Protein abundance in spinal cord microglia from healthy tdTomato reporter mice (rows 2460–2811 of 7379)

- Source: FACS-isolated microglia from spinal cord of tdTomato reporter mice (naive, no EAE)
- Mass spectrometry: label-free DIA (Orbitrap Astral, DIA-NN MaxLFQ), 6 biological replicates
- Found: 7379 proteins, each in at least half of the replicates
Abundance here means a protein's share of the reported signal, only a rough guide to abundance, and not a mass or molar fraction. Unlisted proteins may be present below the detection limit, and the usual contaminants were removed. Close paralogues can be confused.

gene	protein_name	share (ppm)	seen_in
Jak1	Tyrosine-protein kinase JAK1	27	6/6
Pelp1	Proline-, glutamic acid- and leucine-rich protein 1	27	6/6
Slc2a1	Solute carrier family 2, facilitated glucose transporter member 1	27	6/6
Matk	Megakaryocyte-associated tyrosine-protein kinase	27	6/6
Tmem11	Transmembrane protein 11, mitochondrial	27	6/6
Mad1l1	Mitotic spindle assembly checkpoint protein MAD1	27	6/6
Kpna6	Importin subunit alpha-7	27	6/6
Ahcyl2	Putative adenosylhomocysteinase 3	26	6/6
Vps41	Vacuolar protein sorting-associated protein 41 homolog	26	6/6
Card9	Caspase recruitment domain-containing protein 9	26	6/6
Golt1b	Vesicle transport protein GOT1B	26	6/6
Polr2f	DNA-directed RNA polymerases I, II, and III subunit RPABC2	26	6/6
Scpep1	Retinoid-inducible serine carboxypeptidase	26	6/6
Btf3l4	Transcription factor BTF3 homolog 4	26	6/6
Pik3r4	Phosphoinositide 3-kinase regulatory subunit 4	26	6/6
Dctn5	Dynactin subunit 5	26	6/6
Ppp2r2d	Serine/threonine-protein phosphatase 2A 55 kDa regulatory subunit B delta isoform	26	6/6
Mad2l1	Mitotic spindle assembly checkpoint protein MAD2A	26	6/6
Manba	Beta-mannosidase	26	6/6
Dnajc11	DnaJ homolog subfamily C member 11	26	6/6
Ddx31	ATP-dependent DNA helicase DDX31	26	6/6
Mtmr6	Phosphatidylinositol-3,5-bisphosphate 3-phosphatase MTMR6	26	6/6
Uqcrh	Cytochrome b-c1 complex subunit 6, mitochondrial	26	6/6
Cad	Multifunctional protein CAD	26	6/6
Rabl6	Rab-like protein 6	26	6/6
Trim36	E3 ubiquitin-protein ligase Trim36	26	6/6
Slc25a10	Mitochondrial dicarboxylate carrier	26	6/6
Itpr2	Inositol 1,4,5-trisphosphate-gated calcium channel ITPR2	26	6/6
Pabpn1	Polyadenylate-binding protein 2	26	6/6
Cdc42bpb	Serine/threonine-protein kinase MRCK beta	26	6/6
Slc4a4	Electrogenic sodium bicarbonate cotransporter 1	26	6/6
Ube2z	Ubiquitin-conjugating enzyme E2 Z	26	6/6
Gng12	Guanine nucleotide-binding protein G(I)/G(S)/G(O) subunit gamma-12	26	6/6
Tomm22	Mitochondrial import receptor subunit TOM22 homolog	26	6/6
Ttc39b	Tetratricopeptide repeat protein 39B	26	6/6
Hdac3	Histone deacetylase 3	26	6/6
Akr1e2	1,5-anhydro-D-fructose reductase	26	6/6
Ptp4a2	Protein tyrosine phosphatase type IVA 2	26	6/6
Sptbn1	Spectrin beta chain, non-erythrocytic 1	26	6/6
Plcl1	Inactive phospholipase C-like protein 1	26	6/6
Nrbp1	Nuclear receptor-binding protein	26	6/6
Hars2	Histidine--tRNA ligase, mitochondrial	26	6/6
Exoc4	Exocyst complex component 4	26	6/6
Acat2	Acetyl-CoA acetyltransferase, cytosolic	26	6/6
Dock11	Dedicator of cytokinesis protein 11	26	6/6
Lmbrd1	Lysosomal cobalamin transport escort protein LMBD1	26	6/6
Scaf1	Splicing factor, arginine/serine-rich 19	26	6/6
Dnmt1	DNA (cytosine-5)-methyltransferase 1	26	6/6
Srpra	Signal recognition particle receptor subunit alpha	26	6/6
Exoc3	Exocyst complex component 3	26	6/6
Fip1l1	Pre-mRNA 3'-end-processing factor FIP1	26	6/6
Mtatp6	ATP synthase F(0) complex subunit a	26	5/6
Glmp	Glycosylated lysosomal membrane protein	26	6/6
Sh3kbp1	SH3 domain-containing kinase-binding protein 1	26	6/6
Aaas	Aladin	26	6/6
Gtf2a2	Transcription initiation factor IIA subunit 2	26	6/6
Vps50	Syndetin	26	6/6
Tprkb	EKC/KEOPS complex subunit Tprkb	26	6/6
Map2k4	Dual specificity mitogen-activated protein kinase kinase 4	25	6/6
Amdhd2	N-acetylglucosamine-6-phosphate deacetylase	25	6/6
Aars2	Alanine--tRNA ligase, mitochondrial	25	6/6
Psen1	Presenilin-1	25	6/6
Eloa	Elongin-A	25	6/6
Eif2ak2	Interferon-induced, double-stranded RNA-activated protein kinase	25	6/6
Atp6v1g1	V-type proton ATPase subunit G 1	25	6/6
Dhx58	ATP-dependent RNA helicase DHX58	25	6/6
Tut7	Terminal uridylyltransferase 7	25	6/6
Ankrd27	Ankyrin repeat domain-containing protein 27	25	6/6
Naxe	NAD(P)H-hydrate epimerase	25	6/6
Dock4	Dedicator of cytokinesis protein 4	25	6/6
Prkag1	5'-AMP-activated protein kinase subunit gamma-1	25	6/6
Ethe1	Persulfide dioxygenase ETHE1, mitochondrial	25	6/6
Nelfa	Negative elongation factor A	25	6/6
Pigo	GPI ethanolamine phosphate transferase 3, catalytic subunit	25	6/6
Utp3	Something about silencing protein 10	25	6/6
Snta1	Alpha-1-syntrophin	25	6/6
Ndufb3	NADH dehydrogenase [ubiquinone] 1 beta subcomplex subunit 3	25	6/6
Cbl	E3 ubiquitin-protein ligase CBL	25	6/6
Tomm34	Mitochondrial import receptor subunit TOM34	25	6/6
Smpdl3a	Cyclic GMP-AMP phosphodiesterase SMPDL3A	25	6/6
Spi1	Transcription factor PU.1	25	6/6
Slc25a45	Solute carrier family 25 member 45	25	6/6
Clns1a	Methylosome subunit pICln	25	6/6
Gtf2a1	Transcription initiation factor IIA subunit 1	25	6/6
Pwp2	Periodic tryptophan protein 2 homolog	25	6/6
Mrps30	Large ribosomal subunit protein mL65	25	6/6
Tmem209	Transmembrane protein 209	25	6/6
H2-DMa	Class II histocompatibility antigen, M alpha chain	25	6/6
Pqbp1	Polyglutamine-binding protein 1	25	6/6
Supt4h1a/Supt4h1b	Transcription elongation factor SPT4-A	25	6/6
Mpp1	55 kDa erythrocyte membrane protein	25	6/6
Pgam5	Serine/threonine-protein phosphatase PGAM5, mitochondrial	25	6/6
Itih4	Inter alpha-trypsin inhibitor, heavy chain 4	25	6/6
Dsp	Desmoplakin	25	5/6
Wdfy2	WD repeat and FYVE domain-containing protein 2	25	6/6
Tsr1	Pre-rRNA-processing protein TSR1 homolog	25	6/6
Dennd1b	DENN domain-containing protein 1B	25	6/6
Pold1	DNA polymerase delta catalytic subunit	25	6/6
Ckap5	Cytoskeleton-associated protein 5	25	6/6
Tnfaip8	Tumor necrosis factor alpha-induced protein 8	25	6/6
Spg7	Mitochondrial inner membrane m-AAA protease component paraplegin	25	6/6
Aqp4	Aquaporin-4	25	6/6
Tbc1d14	TBC1 domain family member 14	25	5/6
Ppp2r5a	Serine/threonine-protein phosphatase 2A 56 kDa regulatory subunit alpha isoform	25	6/6
Stn1	CST complex subunit STN1	25	6/6
Rbm5	RNA-binding protein 5	25	6/6
Gnpda2	Glucosamine-6-phosphate deaminase 2	25	6/6
Selenot	Thioredoxin reductase-like selenoprotein T	25	6/6
Uqcrb	Cytochrome b-c1 complex subunit 7	25	6/6
Pttg1ip	Pituitary tumor-transforming gene 1 protein-interacting protein	25	6/6
Pak1ip1	p21-activated protein kinase-interacting protein 1	25	6/6
Trim12a	Tripartite motif-containing protein 12A	25	6/6
Dok1	Docking protein 1	25	6/6
Snap29	Synaptosomal-associated protein 29	25	6/6
Fasn	Fatty acid synthase	25	6/6
Ptprj	Receptor-type tyrosine-protein phosphatase eta	25	6/6
Plod1	Procollagen-lysine,2-oxoglutarate 5-dioxygenase 1	25	6/6
Rab43	Ras-related protein Rab-43	25	6/6
Cdk6	Cyclin-dependent kinase 6	25	6/6
Acot7	Cytosolic acyl coenzyme A thioester hydrolase	24	6/6
Gpx4	Phospholipid hydroperoxide glutathione peroxidase GPX4	24	6/6
Sephs1	Selenide, water dikinase 1	24	6/6
Tmx4	Thioredoxin-related transmembrane protein 4	24	6/6
Med12	Mediator of RNA polymerase II transcription subunit 12	24	6/6
Cstb	Cystatin-B	24	6/6
Myo9b	Unconventional myosin-IXb	24	6/6
Xpo7	Exportin-7	24	6/6
Rbm26	RNA-binding protein 26	24	6/6
Bysl	Bystin	24	6/6
Slc25a13	Electrogenic aspartate/glutamate antiporter SLC25A13, mitochondrial	24	6/6
Cd2bp2	CD2 antigen cytoplasmic tail-binding protein 2	24	6/6
Herc4	Probable E3 ubiquitin-protein ligase HERC4	24	6/6
Ivns1abp	Influenza virus NS1A-binding protein homolog	24	6/6
Pdxk	Pyridoxal kinase	24	6/6
Tmem65	Transmembrane protein 65	24	6/6
Chchd3	MICOS complex subunit Mic19	24	6/6
Cyba	Cytochrome b-245 light chain	24	6/6
Myh4	Myosin-4	24	5/6
Zgpat	Zinc finger CCCH-type with G patch domain-containing protein	24	6/6
Timm23	Mitochondrial import inner membrane translocase subunit Tim23	24	6/6
Pten	Phosphatidylinositol 3,4,5-trisphosphate 3-phosphatase and dual-specificity protein phosphatase PTEN	24	6/6
Cntrl	Centriolin	24	6/6
Thoc3	THO complex subunit 3	24	6/6
Rrp12	RRP12-like protein	24	6/6
Capn7	Calpain-7	24	6/6
Slc27a4	Long-chain fatty acid transport protein 4	24	6/6
Pde12	2',5'-phosphodiesterase 12	24	6/6
Ndufa8	NADH dehydrogenase [ubiquinone] 1 alpha subcomplex subunit 8	24	6/6
Enpp4	Bis(5'-adenosyl)-triphosphatase enpp4	24	6/6
Yipf4	Protein YIPF4	24	6/6
Nelfcd	Negative elongation factor D	24	6/6
Ddx41	Probable ATP-dependent RNA helicase DDX41	24	6/6
Irak4	Interleukin-1 receptor-associated kinase 4	24	6/6
Vps13a	Intermembrane lipid transfer protein VPS13A	24	6/6
Wdr12	Ribosome biogenesis protein WDR12	24	6/6
Galnt7	N-acetylgalactosaminyltransferase 7	24	6/6
Cd300a	CMRF35-like molecule 8	24	6/6
Golga7	Golgin subfamily A member 7	24	6/6
Xrcc5	X-ray repair cross-complementing protein 5	24	6/6
Poldip2	Polymerase delta-interacting protein 2	24	6/6
Cyp20a1	Cytochrome P450 20A1	24	6/6
RTRAF	RNA transcription, translation and transport factor protein	24	6/6
Fn3krp	Ketosamine-3-kinase	24	6/6
Las1l	Ribosomal biogenesis protein LAS1L	24	6/6
Pdcl3	Phosducin-like protein 3	24	6/6
Casp6	Caspase-6	24	6/6
Gosr1	Golgi SNAP receptor complex member 1	24	6/6
Arhgef40	Rho guanine nucleotide exchange factor 40	24	6/6
Srek1	Splicing regulatory glutamine/lysine-rich protein 1	24	6/6
Ogfr	Opioid growth factor receptor	24	6/6
Map4k4	Mitogen-activated protein kinase kinase kinase kinase 4	24	6/6
Mms19	MMS19 nucleotide excision repair protein homolog	23	6/6
Phf5a	PHD finger-like domain-containing protein 5A	23	6/6
Naip2	Baculoviral IAP repeat-containing protein 1b	23	6/6
Atp6v1f	V-type proton ATPase subunit F	23	6/6
Tfip11	Tuftelin-interacting protein 11	23	6/6
Dctn4	Dynactin subunit 4	23	6/6
Bod1l	Biorientation of chromosomes in cell division protein 1-like 1	23	6/6
Cln8	Protein CLN8	23	6/6
Morf4l1	Mortality factor 4-like protein 1	23	6/6
Men1	Menin	23	6/6
Ddx50	ATP-dependent RNA helicase DDX50	23	6/6
Pggt1b	Geranylgeranyl transferase type-1 subunit beta	23	6/6
Amt	Aminomethyltransferase, mitochondrial	23	6/6
Rsu1	Ras suppressor protein 1	23	6/6
Ank2	Ankyrin-2	23	6/6
D17h6s53e	Uncharacterized protein C6orf47 homolog	23	6/6
Gnl3	Guanine nucleotide-binding protein-like 3	23	6/6
Ccdc22	Coiled-coil domain-containing protein 22	23	6/6
Rprd2	Regulation of nuclear pre-mRNA domain-containing protein 2	23	6/6
Raf1	RAF proto-oncogene serine/threonine-protein kinase	23	6/6
Tns1	Tensin-1	23	6/6
Ak2	Adenylate kinase 2, mitochondrial	23	6/6
Pag1	Phosphoprotein associated with glycosphingolipid-enriched microdomains 1	23	6/6
Nfkb1	Nuclear factor NF-kappa-B p105 subunit	23	6/6
Tmx2	Thioredoxin-related transmembrane protein 2	23	6/6
Akap13	A-kinase anchor protein 13	23	6/6
Mical1	[F-actin]-monooxygenase MICAL1	23	6/6
Grn	Progranulin	23	6/6
Exosc5	Exosome complex component RRP46	23	6/6
Hgsnat	Heparan-alpha-glucosaminide N-acetyltransferase	23	6/6
Sptan1	Spectrin alpha chain, non-erythrocytic 1	23	6/6
Gstt2	Glutathione S-transferase theta-2	23	6/6
Mrps21	Small ribosomal subunit protein bS21m	23	6/6
Ppp2ca	Serine/threonine-protein phosphatase 2A catalytic subunit alpha isoform	23	5/6
Stxbp5	Syntaxin-binding protein 5	23	6/6
Oxa1l	Mitochondrial inner membrane protein OXA1L	23	6/6
Palld	Palladin	23	5/6
Alg2	Alpha-1,3/1,6-mannosyltransferase ALG2	23	6/6
Galnt2	Polypeptide N-acetylgalactosaminyltransferase 2	23	6/6
Septin9	Septin-9	23	6/6
Fgf2	Fibroblast growth factor 2	23	6/6
Ndufb4	NADH dehydrogenase [ubiquinone] 1 beta subcomplex subunit 4	23	6/6
Bcl2l1	Bcl-2-like protein 1	23	6/6
Rmdn1	Regulator of microtubule dynamics protein 1	23	6/6
Trim3	Tripartite motif-containing protein 3	23	6/6
Ktn1	Kinectin	23	6/6
Ctc1	CST complex subunit CTC1	23	6/6
Ppil1	Peptidyl-prolyl cis-trans isomerase-like 1	23	6/6
Add3	Gamma-adducin	23	6/6
L3mbtl2	Lethal(3)malignant brain tumor-like protein 2	23	6/6
Cp	Ceruloplasmin	23	6/6
Txndc12	Thioredoxin domain-containing protein 12	22	6/6
Rngtt	mRNA-capping enzyme	22	6/6
Sall1	Sal-like protein 1	22	6/6
Pi4k2a	Phosphatidylinositol 4-kinase type 2-alpha	22	6/6
Sec61g	Protein transport protein Sec61 subunit gamma	22	6/6
Maea	E3 ubiquitin-protein transferase MAEA	22	6/6
Rabac1	Prenylated Rab acceptor protein 1	22	6/6
Trabd	TraB domain-containing protein	22	6/6
Lypla1	Acyl-protein thioesterase 1	22	6/6
Babam2	BRISC and BRCA1-A complex member 2	22	6/6
Msto1	Protein misato homolog 1	22	6/6
Ep300	Histone acetyltransferase p300	22	6/6
Golga2	Golgin subfamily A member 2	22	6/6
Czib	CXXC motif containing zinc binding protein	22	6/6
H2-Eb1	H-2 class II histocompatibility antigen, E-B beta chain	22	6/6
Phf2	Lysine-specific demethylase PHF2	22	6/6
Plscr3	Phospholipid scramblase 3	22	6/6
Nipsnap1	Protein NipSnap homolog 1	22	6/6
Pik3ap1	Phosphoinositide 3-kinase adapter protein 1	22	6/6
Elovl1	Very long chain fatty acid elongase 1	22	6/6
Ankrd17	Ankyrin repeat domain-containing protein 17	22	6/6
Tbck	TBC domain-containing protein kinase-like protein	22	6/6
Kpna1	Importin subunit alpha-5	22	6/6
Trappc13	Trafficking protein particle complex subunit 13	22	6/6
Maob	Amine oxidase [flavin-containing] B	22	6/6
Asap1	Arf-GAP with SH3 domain, ANK repeat and PH domain-containing protein 1	22	6/6
Fndc3a	Fibronectin type-III domain-containing protein 3A	22	6/6
Rab24	Ras-related protein Rab-24	22	6/6
Fmr1	Fragile X messenger ribonucleoprotein 1	22	6/6
Nfatc1	Nuclear factor of activated T-cells, cytoplasmic 1	22	6/6
Mre11	Double-strand break repair protein MRE11	22	6/6
Clpb	Mitochondrial disaggregase	22	6/6
Pik3r6	Phosphoinositide 3-kinase regulatory subunit 6	22	6/6
Fdps	Farnesyl pyrophosphate synthase	22	6/6
Ociad1	OCIA domain-containing protein 1	22	6/6
Prpf39	Pre-mRNA-processing factor 39	22	6/6
Cdc16	Cell division cycle protein 16 homolog	22	6/6
Selenoh	Selenoprotein H	22	6/6
Cnot3	CCR4-NOT transcription complex subunit 3	22	6/6
Plekhf1	Pleckstrin homology domain-containing family F member 1	22	6/6
Trappc1	Trafficking protein particle complex subunit 1	22	6/6
Snx4	Sorting nexin-4	22	6/6
Sptlc2	Serine palmitoyltransferase 2	22	6/6
Tprg1l	Tumor protein p63-regulated gene 1-like protein	22	6/6
Prrc2c	Protein PRRC2C	22	6/6
Tbp	TATA-box-binding protein	22	6/6
Ccdc9	Coiled-coil domain-containing protein 9	22	6/6
Eml3	Echinoderm microtubule-associated protein-like 3	22	6/6
Pofut1	GDP-fucose protein O-fucosyltransferase 1	21	6/6
Snx9	Sorting nexin-9	21	6/6
Cd2ap	CD2-associated protein	21	6/6
Pacc1	Proton-activated chloride channel	21	6/6
Lpxn	Leupaxin	21	6/6
Top3b	DNA topoisomerase 3-beta-1	21	6/6
Hspa13	Heat shock 70 kDa protein 13	21	6/6
S100a4	Protein S100-A4	21	6/6
Was	Actin nucleation-promoting factor WAS	21	6/6
Ano6	Anoctamin-6	21	6/6
Foxk1	Forkhead box protein K1	21	6/6
Fyttd1	UAP56-interacting factor	21	6/6
Atp5pf	ATP synthase peripheral stalk subunit F6, mitochondrial	21	6/6
Nt5c	5'(3')-deoxyribonucleotidase, cytosolic type	21	6/6
Mark2	Serine/threonine-protein kinase MARK2	21	6/6
Gpr84	G-protein coupled receptor 84	21	6/6
Jup	Junction plakoglobin	21	6/6
Wdr11	WD repeat-containing protein 11	21	6/6
Map2k3	Dual specificity mitogen-activated protein kinase kinase 3	21	6/6
Ltc4s	Leukotriene C4 synthase	21	6/6
Pygm	Glycogen phosphorylase, muscle form	21	6/6
Rab3c	Ras-related protein Rab-3C	21	5/6
Wdr46	WD repeat-containing protein 46	21	6/6
Ccnk	Cyclin-K	21	6/6
Rab3gap2	Rab3 GTPase-activating protein non-catalytic subunit	21	6/6
Aim2	Interferon-inducible protein AIM2	21	6/6
Spag9	C-Jun-amino-terminal kinase-interacting protein 4	21	6/6
Gtf3c2	General transcription factor 3C polypeptide 2	21	6/6
Lsm8	U6 snRNA-associated Sm-like protein LSm8	21	6/6
Tmem175	Endosomal/lysosomal proton channel TMEM175	21	6/6
Dab2	Disabled homolog 2	21	6/6
Q80X32	UPF0461 protein C5orf24 homolog	21	6/6
Lrch1	Leucine-rich repeat and calponin homology domain-containing protein 1	21	6/6
Smarcal1	SWI/SNF-related matrix-associated actin-dependent regulator of chromatin subfamily A-like protein 1	21	6/6
Slc1a3	Excitatory amino acid transporter 1	21	6/6
Polr1c	DNA-directed RNA polymerases I and III subunit RPAC1	21	6/6
Rel	Proto-oncogene c-Rel	21	6/6
Dcaf8	DDB1- and CUL4-associated factor 8	21	6/6
Dr1	Protein Dr1	21	6/6
Fam177a1	Protein FAM177A1	21	6/6
Cisd1	CDGSH iron-sulfur domain-containing protein 1	21	6/6
Mindy3	Ubiquitin carboxyl-terminal hydrolase MINDY-3	21	6/6
Rgs19	Regulator of G-protein signaling 19	21	6/6
Eci2	Enoyl-CoA delta isomerase 2	21	6/6
Sft2d2	Vesicle transport protein SFT2B	21	6/6
Stoml2	Stomatin-like protein 2, mitochondrial	21	6/6
Ap3s2	AP-3 complex subunit sigma-2	21	6/6
Yipf3	Protein YIPF3	21	6/6
Iigp1	Interferon-inducible GTPase 1	21	6/6
Bzw2	eIF5-mimic protein 1	21	6/6
Lrba	Lipopolysaccharide-responsive and beige-like anchor protein	21	6/6
Zfyve19	Abscission/NoCut checkpoint regulator	21	6/6
Copz2	Coatomer subunit zeta-2	21	6/6
Nt5dc1	5'-nucleotidase domain-containing protein 1	21	6/6
Pafah1b2	Platelet-activating factor acetylhydrolase IB subunit alpha2	21	6/6
Sash3	SAM and SH3 domain-containing protein 3	21	6/6
Arhgap31	Rho GTPase-activating protein 31	21	6/6
Them4	Acyl-coenzyme A thioesterase THEM4	21	6/6
Exosc10	Exosome complex component 10	20	6/6
Usp25	Ubiquitin carboxyl-terminal hydrolase 25	20	6/6
Rfc3	Replication factor C subunit 3	20	6/6
Ogg1	N-glycosylase/DNA lyase	20	6/6
Chid1	Chitinase domain-containing protein 1	20	6/6
Pnpla8	Calcium-independent phospholipase A2-gamma	20	6/6
Plekha2	Pleckstrin homology domain-containing family A member 2	20	6/6
Mcm6	DNA replication licensing factor MCM6	20	6/6
Gk	Glycerol kinase	20	6/6
Gsk3a	Glycogen synthase kinase-3 alpha	20	6/6
Tbcd	Tubulin-specific chaperone D	20	6/6
Vrk2	Serine/threonine-protein kinase VRK2	20	6/6
Cdc40	Pre-mRNA-processing factor 17	20	6/6
Fbxl20	F-box/LRR-repeat protein 20	20	6/6
Ifit3	Interferon-induced protein with tetratricopeptide repeats 3	20	6/6
Jmjd1c	Probable JmjC domain-containing histone demethylation protein 2C	20	6/6
Tor4a	Torsin-4A	20	6/6
Hspbp1	Hsp70-binding protein 1	20	6/6
Cd44	CD44 antigen	20	6/6
Tmem14c	Transmembrane protein 14C	20	6/6
Rap2a	Ras-related protein Rap-2a	20	6/6
Rae1	mRNA export factor	20	6/6
Ercc4	DNA repair endonuclease XPF	20	6/6
Ufc1	Ubiquitin-fold modifier-conjugating enzyme 1	20	6/6